Arabidopsis thaliana OM47 (AT3g27930/K24A2_2) [Q8W106]

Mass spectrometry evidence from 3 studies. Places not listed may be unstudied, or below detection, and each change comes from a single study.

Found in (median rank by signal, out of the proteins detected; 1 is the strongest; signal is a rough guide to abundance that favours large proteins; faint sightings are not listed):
  mature pollen: rank 890 of 3700 (1 study)
  seed: rank 2600 of 7800 (1 study)

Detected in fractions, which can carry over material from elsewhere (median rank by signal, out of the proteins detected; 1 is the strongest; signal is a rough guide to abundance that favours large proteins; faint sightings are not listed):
  seed, polysomes: rank 1600 of 6400 (1 study)